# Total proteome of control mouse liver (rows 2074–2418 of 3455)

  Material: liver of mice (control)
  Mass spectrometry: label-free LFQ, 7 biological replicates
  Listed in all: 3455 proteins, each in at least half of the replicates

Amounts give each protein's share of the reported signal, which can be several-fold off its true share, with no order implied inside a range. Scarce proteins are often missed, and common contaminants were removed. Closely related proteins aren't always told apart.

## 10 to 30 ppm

| gene | name |
| --- | --- |
| Aak1 | AP2-associated protein kinase 1 |
| Abraxas2 | BRISC complex subunit Abraxas 2 |
| Acnat1 | Acyl-coenzyme A amino acid N-acyltransferase 1 |
| Acot7 | Cytosolic acyl coenzyme A thioester hydrolase |
| Adck5 | Uncharacterized aarF domain-containing protein kinase 5 |
| Adss1 | Adenylosuccinate synthetase isozyme 1 |
| Ago2 | Protein argonaute-2 |
| Ahnak | AHNAK nucleoprotein |
| Aldoc | Fructose-bisphosphate aldolase C |
| Amfr | E3 ubiquitin-protein ligase AMFR |
| Ang | Angiogenin |
| Ank1 | Ankyrin-1 |
| Ap1s1 | AP-1 complex subunit sigma-1A |
| Ap2s1 | AP-2 complex subunit sigma |
| Ap3m1 | AP-3 complex subunit mu-1 |
| Apoo | MICOS complex subunit Mic26 |
| Arfgap1 | ADP-ribosylation factor GTPase-activating protein 1 |
| Arfgef2 | Brefeldin A-inhibited guanine nucleotide-exchange protein 2 |
| Arl1 | ADP-ribosylation factor-like protein 1 |
| Arl6ip1 | ADP-ribosylation factor-like protein 6-interacting protein 1 |
| Arsb | Arylsulfatase B |
| Atg7 | Ubiquitin-like modifier-activating enzyme ATG7 |
| Atp2b1/Atp2b4 | Plasma membrane calcium-transporting ATPase 1 |
| Atxn10 | Ataxin-10 |
| Bola2 | BolA-like protein 2 |
| Bub3 | Mitotic checkpoint protein BUB3 |
| C6 | Complement component C6 |
| C8b | Complement component C8 beta chain |
| C9 | Complement component C9 |
| Ca14 | Carbonic anhydrase 14 |
| Cab39 | Calcium-binding protein 39 |
| Cad | Multifunctional protein CAD |
| Casp8 | Caspase-8 |
| Cavin2 | Caveolae-associated protein 2 |
| Cbx3 | Chromobox protein homolog 3 |
| Ccdc124 | Coiled-coil domain-containing protein 124 |
| Ccdc22 | Coiled-coil domain-containing protein 22 |
| Ccdc51 | Mitochondrial potassium channel |
| Cd1d1/Cd1d2 | Antigen-presenting glycoprotein CD1d1 |
| Cd36 | Platelet glycoprotein 4 |
| Cda | Cytidine deaminase |
| Cdc5l | Cell division cycle 5-like protein |
| Cds2 | Phosphatidate cytidylyltransferase 2 |
| Cfhr4 | Complement factor H-related protein |
| Chil3 | Chitinase-like protein 3 |
| Chtop | Chromatin target of PRMT1 protein |
| Clmn | Calmin |
| Clptm1 | Putative lipid scramblase CLPTM1 |
| Cmas | N-acylneuraminate cytidylyltransferase |
| Cnpy3 | Protein canopy homolog 3 |
| Col14a1 | Collagen alpha-1(XIV) chain |
| Coq5 | 2-methoxy-6-polyprenyl-1,4-benzoquinol methylase, mitochondrial |
| Cpsf6 | Cleavage and polyadenylation specificity factor subunit 6 |
| Crkl | Crk-like protein |
| Cryl1 | Lambda-crystallin homolog |
| Cryzl1 | Quinone oxidoreductase-like protein 1 |
| Csrp2 | Cysteine and glycine-rich protein 2 |
| Cutc | Copper homeostasis protein cutC homolog |
| Cyp17a1 | Steroid 17-alpha-hydroxylase/17,20 lyase |
| Cyp2c68 | Cytochrome P450, family 2, subfamily c, polypeptide 68 |
| Cyp4a10 | Cytochrome P450 4A10 |
| Cyp4b1 | Cytochrome P450 4B1 |
| Dag1 | Dystroglycan 1 |
| Dcaf8 | DDB1- and CUL4-associated factor 8 |
| Dek | Protein DEK |
| Derl2 | Derlin-2 |
| Dmd | Dystrophin Dp71a |
| Dnajc10 | DnaJ homolog subfamily C member 10 |
| Dnajc12 | DnaJ homolog subfamily C member 12 |
| Dnajc19 | Mitochondrial import inner membrane translocase subunit TIM14 |
| Dnajc5 | DnaJ homolog subfamily C member 5 |
| Dpm3 | Dolichol-phosphate mannosyltransferase subunit 3 |
| Eif2b2 | Translation initiation factor eIF2B subunit beta |
| Eif2b3 | Translation initiation factor eIF2B subunit gamma |
| Eif2b5 | Translation initiation factor eIF2B subunit epsilon |
| Elovl5 | Very long chain fatty acid elongase 5 |
| Emc3 | ER membrane protein complex subunit 3 |
| Eml2 | Echinoderm microtubule-associated protein-like 2 |
| Enpp1 | Ectonucleotide pyrophosphatase/phosphodiesterase family member 1 |
| Epb41l2 | Band 4.1-like protein 2 |
| Eps15l1 | Epidermal growth factor receptor substrate 15-like 1 |
| Ero1a | ERO1-like protein alpha |
| Ero1b | ERO1-like protein beta |
| F8TZM6 | Polyprotein |
| Fam98a | Protein FAM98A |
| Fcgrt | IgG receptor FcRn large subunit p51 |
| Fetub | Fetuin-B |
| Fhit | Bis(5'-adenosyl)-triphosphatase |
| Fhl1 | Four and a half LIM domains protein 1 |
| Flii | Protein flightless-1 homolog |
| Fndc3a | Fibronectin type-III domain-containing protein 3A |
| Gabarapl1 | Gamma-aminobutyric acid receptor-associated protein-like 1 |
| Gbp7 | Guanylate-binding protein 7 |
| Get3 | ATPase GET3 |
| Git2 | ARF GTPase-activating protein GIT2 |
| Gltpd2 | Glycolipid transfer protein domain-containing protein 2 |
| Gna11 | Guanine nucleotide-binding protein subunit alpha-11 |
| Gripap1 | GRIP1-associated protein 1 |
| Gsdmd | Gasdermin-D |
| H2rsp | HAI-2 related small peptide |
| Hdhd5 | Haloacid dehalogenase-like hydrolase domain-containing 5 |
| Herpud1 | Homocysteine-responsive endoplasmic reticulum-resident ubiquitin-like domain member 1 protein |
| Hgs | Hepatocyte growth factor-regulated tyrosine kinase substrate |
| Hnrnpul1 | Heterogeneous nuclear ribonucleoprotein U-like protein 1 |
| Hpn | Serine protease hepsin |
| Hras | GTPase HRas |
| Hsd17b7 | 3-keto-steroid reductase/17-beta-hydroxysteroid dehydrogenase 7 |
| Hspa4l | Heat shock 70 kDa protein 4L |
| Hypk | Huntingtin-interacting protein K |
| Iba57 | Iron-sulfur cluster assembly factor IBA57, mitochondrial |
| Ighg2b | Immunoglobulin heavy constant gamma 2B |
| Ilvbl | 2-hydroxyacyl-CoA lyase 2 |
| Irf3 | Interferon regulatory factor 3 |
| Ist1 | IST1 homolog |
| Itga1 | Integrin alpha-1 |
| Kif21a | Kinesin-like protein KIF21A |
| Kpna6 | Importin subunit alpha-7 |
| L3hypdh | Trans-L-3-hydroxyproline dehydratase |
| Lamp1 | Lysosome-associated membrane glycoprotein 1 |
| Ldah | Lipid droplet-associated hydrolase |
| Ldlr | Low-density lipoprotein receptor |
| Lgals3 | Galectin-3 |
| Lig3 | DNA ligase 3 |
| Luc7l3 | Luc7-like protein 3 |
| Lum | Lumican |
| Lyn | Tyrosine-protein kinase Lyn |
| Lyrm4 | LYR motif-containing protein 4 |
| Man1a1 | Mannosyl-oligosaccharide 1,2-alpha-mannosidase IA |
| Map2k4 | Dual specificity mitogen-activated protein kinase kinase 4 |
| Mapk3 | Mitogen-activated protein kinase 3 |
| Mapre1 | Microtubule-associated protein RP/EB family member 1 |
| Mov10 | Putative helicase MOV-10 |
| Mpdu1 | Mannose-P-dolichol utilization defect 1 protein |
| Mpi | Mannose-6-phosphate isomerase |
| Mpp1 | 55 kDa erythrocyte membrane protein |
| Mpv17 | Mitochondrial inner membrane protein Mpv17 |
| Mrpl23 | Large ribosomal subunit protein uL23m |
| Mrpl24 | Large ribosomal subunit protein uL24m |
| Mrpl27 | Large ribosomal subunit protein bL27m |
| Mrpl37 | Large ribosomal subunit protein mL37 |
| Mrpl39 | Large ribosomal subunit protein mL39 |
| Mrpl43 | Large ribosomal subunit protein mL43 |
| Mrpl46 | Large ribosomal subunit protein mL46 |
| Mrps12 | Small ribosomal subunit protein uS12m |
| Mrps2 | Small ribosomal subunit protein uS2m |
| Mrps30 | Large ribosomal subunit protein mL65 |
| Mrps6 | Small ribosomal subunit protein bS6m |
| Msmo1 | Methylsterol monooxygenase 1 |
| Msrb1 | Methionine-R-sulfoxide reductase B1 |
| Mtfr1l | Mitochondrial fission regulator 1-like |
| Myef2 | Myelin expression factor 2 |
| Naa10 | N-terminal amino-acid N(alpha)-acetyltransferase NatA |
| Naglu | Alpha-N-acetylglucosaminidase |
| Nat2 | Arylamine N-acetyltransferase 2 |
| Nceh1 | Neutral cholesterol ester hydrolase 1 |
| Ndufaf3 | NADH dehydrogenase [ubiquinone] 1 alpha subcomplex assembly factor 3 |
| Nhlrc2 | NHL repeat-containing protein 2 |
| Nif3l1 | NIF3-like protein 1 |
| Nln | Neurolysin, mitochondrial |
| Nme3 | Nucleoside diphosphate kinase 3 |
| Nmral1 | NmrA-like family domain-containing protein 1 |
| Nolc1 | Nucleolar and coiled-body phosphoprotein 1 |
| Nqo1 | NAD(P)H dehydrogenase [quinone] 1 |
| Nrdc | Nardilysin |
| Nsun2 | RNA cytosine C(5)-methyltransferase NSUN2 |
| Nudcd2 | NudC domain-containing protein 2 |
| Nudt2 | Bis(5'-nucleosyl)-tetraphosphatase [asymmetrical] |
| Nudt5 | ADP-sugar pyrophosphatase |
| Ogfr | Opioid growth factor receptor |
| Opa3 | Optic atrophy 3 protein homolog |
| Oxnad1 | Oxidoreductase NAD-binding domain-containing protein 1 |
| Oxsr1 | Serine/threonine-protein kinase OSR1 |
| Pals2 | Protein PALS2 |
| Pdcd4 | Programmed cell death protein 4 |
| Pelp1 | Proline-, glutamic acid- and leucine-rich protein 1 |
| Pepd | Xaa-Pro dipeptidase |
| Pex1 | Peroxisomal ATPase PEX1 |
| Pex16 | Peroxisomal membrane protein PEX16 |
| Pex3 | Peroxisomal biogenesis factor 3 |
| Pfdn2 | Prefoldin subunit 2 |
| Pfdn6 | Prefoldin subunit 6 |
| Pfkl | ATP-dependent 6-phosphofructokinase, liver type |
| Pgm2 | Phosphopentomutase |
| Pir | Pirin |
| Plin2 | Perilipin-2 |
| Pnn | Pinin |
| Ppat | Amidophosphoribosyltransferase |
| Ppm1g | Protein phosphatase 1G |
| Ppox | Protoporphyrinogen oxidase |
| Ppp1cb | Serine/threonine-protein phosphatase PP1-beta catalytic subunit |
| Ppp5c | Serine/threonine-protein phosphatase 5 |
| Ppp6c | Serine/threonine-protein phosphatase 6 catalytic subunit |
| Ppp6r3 | Serine/threonine-protein phosphatase 6 regulatory subunit 3 |
| Prkar1a | cAMP-dependent protein kinase type I-alpha regulatory subunit |
| Prorsd1 | Prolyl-tRNA synthetase associated domain-containing protein 1 |
| Prox1 | Prospero homeobox protein 1 |
| Prpf40a | Pre-mRNA-processing factor 40 homolog A |
| Psmg1 | Proteasome assembly chaperone 1 |
| Ptcd3 | Small ribosomal subunit protein mS39 |
| Puf60 | Poly(U)-binding-splicing factor PUF60 |
| Q9CYS6 | Uncharacterized protein C2orf72 homolog |
| QNG1 | Queuosine 5'-phosphate N-glycosylase/hydrolase |
| Rab32 | Ras-related protein Rab-32 |
| Rab5a | Ras-related protein Rab-5A |
| Rab9a | Ras-related protein Rab-9A |
| Rabggta | Geranylgeranyl transferase type-2 subunit alpha |
| Rala | Ras-related protein Ral-A |
| Raph1 | Ras association (RalGDS/AF-6) and pleckstrin homology domains 1 |
| Rbks | Ribokinase |
| Rbm3 | RNA-binding protein 3 |
| Rbm47 | RNA-binding protein 47 |
| Rbm8a | RNA-binding protein 8A |
| Rbms1 | RNA-binding motif, single-stranded-interacting protein 1 |
| Rbx1 | E3 ubiquitin-protein ligase RBX1 |
| Rdh9 | Cis-retinol/androgen dehydrogenase type 3 |
| Rhog | Rho-related GTP-binding protein RhoG |
| Rnf213 | E3 ubiquitin-protein ligase RNF213 |
| Rock1 | Rho-associated protein kinase 1 |
| Rpl22l1 | Ribosomal protein eL22-like 1 |
| Safb | Scaffold attachment factor B1 |
| Sc5d | Lathosterol oxidase |
| Scamp1 | Secretory carrier-associated membrane protein 1 |
| Sco1 | Protein SCO1 homolog, mitochondrial |
| Selenot | Thioredoxin reductase-like selenoprotein T |
| Septin10 | Septin-10 |
| Sf3a2 | Splicing factor 3A subunit 2 |
| Sf3b5 | Splicing factor 3B subunit 5 |
| Sfxn5 | Sideroflexin-5 |
| Sgk2 | Serine/threonine-protein kinase Sgk2 |
| Shtn1 | Shootin-1 |
| Sirt5 | NAD-dependent protein deacylase sirtuin-5, mitochondrial |
| Slc22a1 | Solute carrier family 22 member 1 |
| Slc22a26 | Putative integral membrane transport protein |
| Slc25a21 | Mitochondrial 2-oxodicarboxylate carrier |
| Slc31a1 | High affinity copper uptake protein 1 |
| Slc35d1 | Nucleotide sugar transporter SLC35D1 |
| Slc37a4 | Solute carrier family 37 (Glucose-6-phosphate transporter), member 4 |
| Snrpd1 | Small nuclear ribonucleoprotein Sm D1 |
| Sod3 | Extracellular superoxide dismutase [Cu-Zn] |
| Sorbs3 | Vinexin |
| Spag9 | C-Jun-amino-terminal kinase-interacting protein 4 |
| Sphk2 | Sphingosine kinase 2 |
| Sqstm1 | Sequestosome-1 |
| Srd5a1 | 3-oxo-5-alpha-steroid 4-dehydrogenase 1 |
| Srrm2 | Serine/arginine repetitive matrix protein 2 |
| Stab2 | Stabilin-2 |
| Stx4 | Syntaxin-4 |
| Stx5 | Syntaxin-5 |
| Sypl1 | Synaptophysin-like protein 1 |
| Taf15 | TATA-binding protein-associated factor 2N |
| Timm29 | Mitochondrial import inner membrane translocase subunit Tim29 |
| Timm9 | Mitochondrial import inner membrane translocase subunit Tim9 |
| Tm7sf2 | Delta(14)-sterol reductase TM7SF2 |
| Tmem126a | Transmembrane protein 126A |
| Tmem19 | Transmembrane protein 19 |
| Tmod3 | Tropomodulin-3 |
| Tnpo3 | Transportin-3 |
| Tollip | Toll-interacting protein |
| Trip11 | Thyroid hormone receptor interactor 11 |
| Trmt112 | Multifunctional methyltransferase subunit TRM112-like protein |
| Tspan31 | Tetraspanin-31 |
| Tstd1 | Thiosulfate sulfurtransferase (rhodanese)-like domain containing 1 |
| Ttn | Titin |
| Tubb6 | Tubulin beta-6 chain |
| Txlna | Alpha-taxilin |
| Txndc15 | Thioredoxin domain-containing protein 15 |
| Uap1l1 | UDP-N-acetylhexosamine pyrophosphorylase-like protein 1 |
| Uba2 | SUMO-activating enzyme subunit 2 |
| Ube2g2 | Ubiquitin-conjugating enzyme E2 G2 |
| Ube4a | Ubiquitin conjugation factor E4 A |
| Ubl4a | Ubiquitin-like protein 4A |
| Usp10 | Ubiquitin carboxyl-terminal hydrolase 10 |
| Vcpip1 | Deubiquitinating protein VCPIP1 |
| Vps36 | Vacuolar protein-sorting-associated protein 36 |
| Vti1b | Vesicle transport through interaction with t-SNAREs homolog 1B |
| Wdr5 | WD repeat-containing protein 5 |
| Xpo7 | Exportin-7 |
| Yipf5 | Protein YIPF5 |
| Ykt6 | Synaptobrevin homolog YKT6 |
| Yme1l1 | ATP-dependent zinc metalloprotease YME1L1 |
| Zbtb20 | Zinc finger and BTB domain-containing protein 20 |
| Zc3h15 | Zinc finger CCCH domain-containing protein 15 |

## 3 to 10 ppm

| gene | description |
| --- | --- |
| Abhd12 | Lysophosphatidylserine lipase ABHD12 |
| Abhd6 | Monoacylglycerol lipase ABHD6 |
| Akr1b7 | Aldo-keto reductase family 1 member B7 |
| Akr1c20 | Aldo-keto reductase family 1, member C20 |
| Alas1 | 5-aminolevulinate synthase, non-specific, mitochondrial |
| Arfip1 | Arfaptin-1 |
| Arl6ip5 | PRA1 family protein 3 |
| Aup1 | Lipid droplet-regulating VLDL assembly factor AUP1 |
| Ccar1 | Cell division cycle and apoptosis regulator protein 1 |
| Cfd | Complement factor D |
| Cfhr2 | BC026782 protein |
| Cgn | Cingulin |
| Cpped1 | Serine/threonine-protein phosphatase CPPED1 |
| Crat | Carnitine O-acetyltransferase |
| Cyp8b1 | 7-alpha-hydroxycholest-4-en-3-one 12-alpha-hydroxylase |
| Dgat1 | Diacylglycerol O-acyltransferase 1 |
| Dkc1 | H/ACA ribonucleoprotein complex subunit DKC1 |
| Dpp9 | Dipeptidyl peptidase 9 |
| Edc4 | Enhancer of mRNA-decapping protein 4 |
| Eif2s3y | Eukaryotic translation initiation factor 2 subunit 3, Y-linked |
| Eif3k | Eukaryotic translation initiation factor 3 subunit K |
| Emilin2 | EMILIN-2 |
| Farp1 | FERM, ARHGEF and pleckstrin domain-containing protein 1 |
| Fdft1 | Squalene synthase |
| Gapvd1 | GTPase-activating protein and VPS9 domain-containing protein 1 |
| Gfm2 | Ribosome-releasing factor 2, mitochondrial |
| Gnai3 | Guanine nucleotide-binding protein G(i) subunit alpha-3 |
| Golga2 | Golgin subfamily A member 2 |
| Hspb1 | Heat shock protein beta-1 |
| Igkc | Ig kappa chain C region |
| Kdm1a | Lysine-specific histone demethylase 1A |
| Lamtor1 | Ragulator complex protein LAMTOR1 |
| Lancl1 | Glutathione S-transferase LANCL1 |
| Lims2 | LIM and senescent cell antigen-like-containing domain protein 2 |
| LOC207685 | Ig lambda-1 chain C region |
| Maip1 | m-AAA protease-interacting protein 1, mitochondrial |
| Marchf5 | E3 ubiquitin-protein ligase MARCHF5 |
| Mrpl41 | Large ribosomal subunit protein mL41 |
| Mrps18b | Small ribosomal subunit protein mS40 |
| Mrps23 | Small ribosomal subunit protein mS23 |
| Mtus1 | Microtubule-associated tumor suppressor 1 homolog |
| Napsa | Napsin-A |
| Nhp2 | H/ACA ribonucleoprotein complex subunit 2 |
| Numa1 | Nuclear mitotic apparatus protein 1 |
| Pabpn1 | Polyadenylate-binding protein 2 |
| Parva | Alpha-parvin |
| Pcdh1 | Protocadherin 1 |
| Pde3b | cGMP-inhibited 3',5'-cyclic phosphodiesterase 3B |
| Plbd2 | Putative phospholipase B-like 2 |
| Pmvk | Phosphomevalonate kinase |
| Ppil1 | Peptidyl-prolyl cis-trans isomerase-like 1 |
| Prkra | Interferon-inducible double-stranded RNA-dependent protein kinase activator A |
| Psmb10 | Proteasome subunit beta type-10 |
| Ralb | Ras-related protein Ral-B |
| Rbpms2 | RNA-binding protein with multiple splicing 2 |
| Rhot2 | Mitochondrial Rho GTPase 2 |
| S100a13 | Protein S100-A13 |
| Serpinb1a | Leukocyte elastase inhibitor A |
| Slc67a1 | Solute carrier family 22 member 18 |
| Snap29 | Synaptosomal-associated protein 29 |
| Stat5b/Stat5a | Signal transducer and activator of transcription 5B |
| Stom | Stomatin |
| Tial1 | Nucleolysin TIAR |